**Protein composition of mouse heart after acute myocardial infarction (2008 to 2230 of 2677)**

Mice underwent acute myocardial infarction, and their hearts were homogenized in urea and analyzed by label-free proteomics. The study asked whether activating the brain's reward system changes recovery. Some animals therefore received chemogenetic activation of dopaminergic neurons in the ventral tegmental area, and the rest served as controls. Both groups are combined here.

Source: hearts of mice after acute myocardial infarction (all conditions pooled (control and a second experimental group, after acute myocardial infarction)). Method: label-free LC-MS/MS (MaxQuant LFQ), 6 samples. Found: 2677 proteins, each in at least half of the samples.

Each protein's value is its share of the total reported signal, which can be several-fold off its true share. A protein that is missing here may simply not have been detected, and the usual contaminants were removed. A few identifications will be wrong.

Tumor susceptibility gene 101 protein (Tsg101) | 5.4 ppm
Putative lipid scramblase CLPTM1 (Clptm1) | 5.3 ppm
Large ribosomal subunit protein mL44 (Mrpl44) | 5.3 ppm
Mitochondrial inner membrane protein OXA1L (Oxa1l) | 5.3 ppm
NADPH oxidase 2 (Cybb) | 5.3 ppm, found in 5 of 6
Serine/threonine-protein kinase 3 (Stk3/Stk4) | 5.3 ppm, found in 4 of 6
Transmembrane 9 superfamily member 3 (Tm9sf3) | 5.3 ppm, found in 5 of 6
Reticulocalbin-1 (Rcn1) | 5.3 ppm, found in 5 of 6
Sorting nexin-1 (Snx1) | 5.3 ppm, found in 5 of 6
TOM1-like protein 2 (Tom1l2) | 5.3 ppm
ATP-dependent RNA helicase SUPV3L1, mitochondrial (Supv3l1) | 5.2 ppm
Ig lambda-1 chain V region (Iglv1) | 5.2 ppm, found in 4 of 6
Ferritin light chain 1 (Ftl1) | 5.2 ppm
Carboxypeptidase Q (Cpq) | 5.2 ppm, found in 4 of 6
RNA-binding protein Musashi homolog 2 (Msi2) | 5.2 ppm
Mitochondrial nicotinamide adenine dinucleotide transporter SLC25A51 (Slc25a51) | 5.2 ppm
CYFIP-related Rac1 interactor B (Cyrib) | 5.2 ppm
Large ribosomal subunit protein uL2m (Mrpl2) | 5.2 ppm, found in 5 of 6
Actin-related protein 10 (Actr10) | 5.2 ppm
Oxysterol-binding protein 1 (Osbp) | 5.1 ppm, found in 5 of 6
Large ribosomal subunit protein mL45 (Mrpl45) | 5.1 ppm
Mitochondrial potassium channel (Ccdc51) | 5.1 ppm
c-Myc-binding protein (Mycbp) | 5.1 ppm
Phospholipase A-2-activating protein (Plaa) | 5.1 ppm, found in 5 of 6
Threonine--tRNA ligase 2, cytoplasmic (Tars3) | 5.1 ppm
BOS complex subunit NCLN (Ncln) | 5.1 ppm
PAT complex subunit CCDC47 (Ccdc47) | 5.1 ppm
Haloacid dehalogenase-like hydrolase domain-containing 5 (Hdhd5) | 5.1 ppm
Bone marrow stromal antigen 2 (Bst2) | 5.1 ppm
Signal recognition particle 9 kDa protein (Srp9) | 5.1 ppm
Eukaryotic initiation factor 4A-II (Eif4a2) | 5.1 ppm
Sec24-related gene family, member C (S. cerevisiae) (Sec24c) | 5 ppm
Signal recognition particle receptor subunit alpha (Srpra) | 5 ppm, found in 5 of 6
Complement component receptor 1-like protein (Cr1l) | 5 ppm
Complement factor H-related 1 (Cfhr1) | 5 ppm, found in 5 of 6
Ubiquitin-protein ligase E3A (Ube3a) | 5 ppm, found in 5 of 6
Dermatopontin (Dpt) | 5 ppm
H/ACA ribonucleoprotein complex subunit 2 (Nhp2) | 5 ppm
Popeye domain-containing protein 2 (Popdc2) | 5 ppm
Septin-10 (Septin10) | 5 ppm, found in 5 of 6
Dystonin (Dst) | 5 ppm
Histone-binding protein RBBP4 (Rbbp4) | 5 ppm
Methionine adenosyltransferase 2 subunit beta (Mat2b) | 5 ppm
Golgi-associated plant pathogenesis-related protein 1 (Glipr2) | 5 ppm
Protein FAM98A (Fam98a) | 5 ppm
Tubulin polymerization-promoting protein family member 3 (Tppp3) | 4.9 ppm
Protein DEK (Dek) | 4.9 ppm
Eukaryotic translation initiation factor 5B (Eif5b) | 4.9 ppm, found in 3 of 6
Dynein axonemal heavy chain 8 (Dnah8) | 4.9 ppm
Protein LYRIC (Mtdh) | 4.9 ppm
Carbonyl reductase [NADPH] 2 (Cbr2) | 4.9 ppm, found in 5 of 6
E3 ubiquitin-protein ligase BRE1A (Rnf20) | 4.9 ppm
Endophilin-B2 (Sh3glb2) | 4.9 ppm
Small ribosomal subunit protein mS31 (Mrps31) | 4.9 ppm
Coatomer subunit zeta-1 (Copz1) | 4.9 ppm, found in 5 of 6
Ras-related protein Rab-35 (Rab35) | 4.9 ppm
NACHT and WD repeat domain-containing protein 2 (Nwd2) | 4.9 ppm, found in 5 of 6
Signal peptidase complex subunit 2 (Spcs2) | 4.9 ppm, found in 5 of 6
Small ribosomal subunit protein eS27-like (Rps27l) | 4.9 ppm
Mitochondrial outer membrane protein SLC25A46 (Slc25a46) | 4.9 ppm
N-acetylneuraminate-9-phosphate synthase (Nans) | 4.9 ppm
Putative hydrolase DDAH2 (Ddah2) | 4.8 ppm
Ig-like domain-containing protein (Ighv5-9-1) | 4.8 ppm, found in 4 of 6
Ribosomal protein S6 kinase alpha-1 (Rps6ka1/Rps6ka3/Rps6ka2) | 4.8 ppm, found in 5 of 6
COP9 signalosome complex subunit 8 (Cops8) | 4.8 ppm
Translocation protein SEC62 (Sec62) | 4.8 ppm
Complement component C7 (C7) | 4.8 ppm, found in 5 of 6
Importin subunit alpha-4 (Kpna3) | 4.8 ppm, found in 5 of 6
Rho guanine nucleotide exchange factor 1 (Arhgef1) | 4.8 ppm, found in 5 of 6
Transmembrane protein 33 (Tmem33) | 4.8 ppm
Fibrinogen-like protein 1 (Fgl1) | 4.8 ppm, found in 4 of 6
Threonine--tRNA ligase, mitochondrial (Tars2) | 4.8 ppm
Alpha-methylacyl-CoA racemase (Amacr) | 4.8 ppm
ADP-ribosylation factor-like protein 1 (Arl1) | 4.7 ppm
Acid ceramidase (Asah1) | 4.7 ppm
Methylthioribulose-1-phosphate dehydratase (Apip) | 4.7 ppm
Ubiquitin carboxyl-terminal hydrolase 15 (Usp15) | 4.7 ppm, found in 5 of 6
RNA-binding protein 39 (Rbm39) | 4.7 ppm, found in 5 of 6
MAP kinase-activated protein kinase 2 (Mapkapk2) | 4.7 ppm
ER membrane protein complex subunit 5 (Mmgt1) | 4.7 ppm, found in 5 of 6
Glutamine synthetase (Glul) | 4.7 ppm
Syntaxin-7 (Stx7) | 4.7 ppm
Protein lin-7 homolog C (Lin7c) | 4.7 ppm
Angiotensinogen (Agt) | 4.6 ppm, found in 5 of 6
Syntenin-1 (Sdcbp) | 4.6 ppm
Atlastin-3 (Atl3) | 4.6 ppm, found in 5 of 6
Ragulator complex protein LAMTOR5 (Lamtor5) | 4.6 ppm, found in 5 of 6
Phytanoyl-CoA dioxygenase, peroxisomal (Phyh) | 4.6 ppm
Tyrosine-protein kinase Lyn (Lyn) | 4.6 ppm
Ras-related protein Ral-A (Rala) | 4.6 ppm
Heterogeneous nuclear ribonucleoprotein U-like protein 1 (Hnrnpul1) | 4.6 ppm
Transmembrane emp24 domain-containing protein 3 (Tmed3) | 4.6 ppm, found in 4 of 6
Large ribosomal subunit protein mL40 (Mrpl40) | 4.6 ppm
Small ribosomal subunit protein uS15m (Mrps15) | 4.6 ppm
E3 ubiquitin-protein ligase MARCHF5 (Marchf5) | 4.6 ppm
Cardiomyopathy-associated protein 5 (Cmya5) | 4.5 ppm
Deoxyuridine 5'-triphosphate nucleotidohydrolase (Dut) | 4.5 ppm
Nuclear autoantigenic sperm protein (Nasp) | 4.5 ppm, found in 5 of 6
Immunoglobulin kappa chain variable 9-120 (Igkv9-120) | 4.5 ppm, found in 4 of 6
Echinoderm microtubule-associated protein-like 2 (Eml2) | 4.5 ppm, found in 3 of 6
Tight junction protein 1 (Tjp1) | 4.5 ppm, found in 5 of 6
Small ribosomal subunit protein mS34 (Mrps34) | 4.5 ppm
Vitamin K-dependent protein Z (Proz) | 4.5 ppm, found in 5 of 6
Protein phosphatase 1 regulatory subunit 14C (Ppp1r14c) | 4.5 ppm
Neuroplastin (Nptn) | 4.4 ppm
Collagen alpha-2(V) chain (Col5a2) | 4.4 ppm
Large ribosomal subunit protein uL14m (Mrpl14) | 4.4 ppm, found in 5 of 6
Cysteine and histidine-rich domain-containing protein 1 (Chordc1) | 4.4 ppm
Coiled-coil domain-containing protein 127 (Ccdc127) | 4.4 ppm
Nucleolar protein 58 (Nop58) | 4.4 ppm
Extended synaptotagmin-2 (Esyt2) | 4.4 ppm
RIKEN cDNA 2310061I04 gene (2310061I04Rik) | 4.4 ppm
Protein arginine methyltransferase NDUFAF7, mitochondrial (Ndufaf7) | 4.4 ppm, found in 5 of 6
Large ribosomal subunit protein uL23m (Mrpl23) | 4.4 ppm
Paxillin (Pxn) | 4.4 ppm
Ig-like domain-containing protein (Ighv5-17) | 4.3 ppm, found in 4 of 6
Glycerol-3-phosphate phosphatase (Pgp) | 4.3 ppm, found in 5 of 6
m7GpppX diphosphatase (Dcps) | 4.3 ppm
Protein phosphatase 1F (Ppm1f) | 4.3 ppm
MOB kinase activator 1A (Mob1a/Mob1b) | 4.3 ppm, found in 5 of 6
Rho-related GTP-binding protein RhoC (Rhoc) | 4.3 ppm, found in 3 of 6
Rab11 family-interacting protein 5 (Rab11fip5) | 4.3 ppm, found in 4 of 6
Fructose-1,6-bisphosphatase isozyme 2 (Fbp2) | 4.3 ppm, found in 4 of 6
Mitochondrial import receptor subunit TOM7 homolog (Tomm7) | 4.2 ppm
Cytochrome c oxidase assembly factor 3 homolog, mitochondrial (Coa3) | 4.2 ppm
Proteasome adapter and scaffold protein ECM29 (Ecpas) | 4.2 ppm
CXXC motif containing zinc binding protein (Czib) | 4.2 ppm, found in 5 of 6
Peptidyl-prolyl cis-trans isomerase NIMA-interacting 1 (Pin1) | 4.2 ppm, found in 5 of 6
Quinone oxidoreductase (Cryz) | 4.2 ppm
14 kDa phosphohistidine phosphatase (Phpt1) | 4.2 ppm, found in 4 of 6
J domain-containing protein (Dnajc13) | 4.2 ppm
Ras-related protein Rab-8A (Rab8a) | 4.2 ppm
Dipeptidyl peptidase 3 (Dpp3) | 4.2 ppm, found in 5 of 6
Platelet-activating factor acetylhydrolase IB subunit alpha2 (Pafah1b2) | 4.2 ppm
Heme A synthase COX15 (Cox15) | 4.1 ppm
Ubiquilin-1 (Ubqln1) | 4.1 ppm, found in 4 of 6
Fibroblast growth factor 1 (Fgf1) | 4.1 ppm
Large ribosomal subunit protein bL27m (Mrpl27) | 4.1 ppm
Protein CREG1 (Creg1) | 4.1 ppm
Striatin (Strn) | 4.1 ppm, found in 5 of 6
Vacuolar protein sorting-associated protein 4B (Vps4b) | 4.1 ppm
AP-2 complex subunit sigma (Ap2s1) | 4.1 ppm
Proteasome activator complex subunit 3 (Psme3) | 4.1 ppm, found in 5 of 6
Formin-like protein 2 (Fmnl2) | 4.1 ppm
Ubiquitin-ribosomal protein eL40 fusion protein (Uba52/Ubb/Ubc) | 4.1 ppm, found in 4 of 6
Ethanolamine-phosphate cytidylyltransferase (Pcyt2) | 4.1 ppm
Large ribosomal subunit protein mL49 (Mrpl49) | 4.1 ppm
BolA-like protein 1 (Bola1) | 4.1 ppm
Galectin-9 (Lgals9) | 4.1 ppm, found in 5 of 6
Kelch-like protein 40 (Klhl40) | 4 ppm
Protein dpy-30 homolog (Dpy30) | 4 ppm, found in 5 of 6
Asporin (Aspn) | 4 ppm
Small ribosomal subunit protein uS3m (Mrps24) | 4 ppm
Acylphosphatase-1 (Acyp1) | 4 ppm, found in 5 of 6
Ubiquitin-fold modifier 1 (Ufm1) | 4 ppm
Natriuretic peptides B (Nppb) | 4 ppm
Peptidyl-prolyl cis-trans isomerase FKBP8 (Fkbp8) | 4 ppm, found in 5 of 6
Magnesium-dependent phosphatase 1 (Mdp1) | 4 ppm, found in 5 of 6
Protein phosphatase 3 catalytic subunit alpha (Ppp3ca/Ppp3cb/Ppp3cc) | 4 ppm
Signal recognition particle subunit SRP72 (Srp72) | 3.9 ppm
ERO1-like protein alpha (Ero1a) | 3.9 ppm
AP-3 complex subunit beta-1 (Ap3b1) | 3.9 ppm
Heme-binding protein 1 (Hebp1) | 3.9 ppm, found in 5 of 6
Adapter molecule crk (Crk) | 3.9 ppm
Multifunctional methyltransferase subunit TRM112-like protein (Trmt112) | 3.9 ppm, found in 4 of 6
Membrane-associated progesterone receptor component 2 (Pgrmc2) | 3.9 ppm
cAMP-regulated phosphoprotein 19 (Arpp19) | 3.9 ppm, found in 5 of 6
Ras-related protein Rab-3A (Rab3a) | 3.9 ppm, found in 5 of 6
C-type mannose receptor 2 (Mrc2) | 3.9 ppm, found in 3 of 6
Afamin (Afm) | 3.9 ppm, found in 5 of 6
Ig-like domain-containing protein (Igkv1-133) | 3.9 ppm
Synaptobrevin homolog YKT6 (Ykt6) | 3.9 ppm, found in 5 of 6
Splicing factor 3B subunit 2 (Sf3b2) | 3.9 ppm, found in 3 of 6
Heparin cofactor 2 (Serpind1) | 3.9 ppm
Large ribosomal subunit protein mL50 (Mrpl50) | 3.8 ppm, found in 5 of 6
Sorting nexin-9 (Snx9) | 3.8 ppm
ATP-dependent RNA helicase DDX39A (Ddx39a) | 3.8 ppm, found in 5 of 6
E3 ubiquitin-protein ligase NEDD4-like (Nedd4l) | 3.8 ppm
Peptide deformylase, mitochondrial (Pdf) | 3.8 ppm
Ras-interacting protein 1 (Rasip1) | 3.8 ppm
55 kDa erythrocyte membrane protein (Mpp1) | 3.8 ppm
Mannose-1-phosphate guanylyltransferase catalytic subunit beta (Gmppb) | 3.7 ppm, found in 5 of 6
Stathmin (Stmn1) | 3.7 ppm, found in 4 of 6
Serine/threonine-protein phosphatase 2A 56 kDa regulatory subunit alpha isoform (Ppp2r5a) | 3.7 ppm
Poly(U)-binding-splicing factor PUF60 (Puf60) | 3.7 ppm
Selenoprotein F (Selenof) | 3.7 ppm, found in 5 of 6
Ectonucleoside triphosphate diphosphohydrolase 1 (Entpd1) | 3.7 ppm
COP9 signalosome complex subunit 1 (Gps1) | 3.7 ppm
UBX domain-containing protein 1 (Ubxn1) | 3.7 ppm
Small ribosomal subunit protein bS21m (Mrps21) | 3.7 ppm
Twinfilin-1 (Twf1) | 3.7 ppm
RAC-alpha serine/threonine-protein kinase (Akt1) | 3.7 ppm, found in 5 of 6
Sorting nexin-6 (Snx6) | 3.6 ppm, found in 5 of 6
Ig-like domain-containing protein (Ighv1-81) | 3.6 ppm, found in 5 of 6
Iron-sulfur cluster transfer protein NUBPL (Nubpl) | 3.6 ppm
Peroxisomal biogenesis factor 19 (Pex19) | 3.6 ppm, found in 5 of 6
Small ribosomal subunit protein uS11m (Mrps11) | 3.6 ppm
Xaa-Pro aminopeptidase 1 (Xpnpep1) | 3.6 ppm
Large ribosomal subunit protein uL29m (Mrpl47) | 3.6 ppm
Dual specificity mitogen-activated protein kinase kinase 3 (Map2k3) | 3.6 ppm
Phosphorylase b kinase regulatory subunit beta (Phkb) | 3.6 ppm
Four and a half LIM domains protein 3 (Fhl3) | 3.6 ppm, found in 4 of 6
Ubiquitin-associated protein 2-like (Ubap2l) | 3.6 ppm
Striatin-3 (Strn3) | 3.6 ppm
Tubulin beta-1 chain (Tubb1) | 3.5 ppm, found in 5 of 6
Acyl-coenzyme A diphosphatase NUDT19 (Nudt19) | 3.5 ppm
NADPH:adrenodoxin oxidoreductase, mitochondrial (Fdxr) | 3.5 ppm
Unconventional myosin-Ib (Myo1b) | 3.5 ppm
Prolyl 4-hydroxylase subunit alpha-2 (P4ha2) | 3.5 ppm, found in 3 of 6
MAP7 domain-containing protein 1 (Map7d1) | 3.5 ppm, found in 5 of 6
Myosin, heavy polypeptide 13, skeletal muscle (Myh13) | 3.5 ppm, found in 4 of 6
Mitochondrial import inner membrane translocase subunit Tim10 B (Timm10b) | 3.5 ppm, found in 5 of 6
Popeye domain-containing protein 1 (Popdc1) | 3.5 ppm, found in 5 of 6
Proline dehydrogenase 1, mitochondrial (Prodh) | 3.5 ppm
E3 ubiquitin-protein ligase HECTD1 (Hectd1) | 3.5 ppm, found in 5 of 6
Calcium homeostasis endoplasmic reticulum protein (Cherp) | 3.5 ppm, found in 3 of 6
Ig lambda-1 chain C region (P01843) | 3.5 ppm, found in 5 of 6
Small nuclear ribonucleoprotein F (Snrpf) | 3.5 ppm
Nondiscriminating glutamyl-tRNA synthetase EARS2, mitochondrial (Ears2) | 3.4 ppm
Dephospho-CoA kinase domain-containing protein (Dcakd) | 3.4 ppm, found in 5 of 6
Scaffold attachment factor B1 (Safb/Safb2) | 3.4 ppm, found in 5 of 6
Integrin beta-5 (Itgb5) | 3.4 ppm
Rho guanine nucleotide exchange factor 7 (Arhgef7) | 3.4 ppm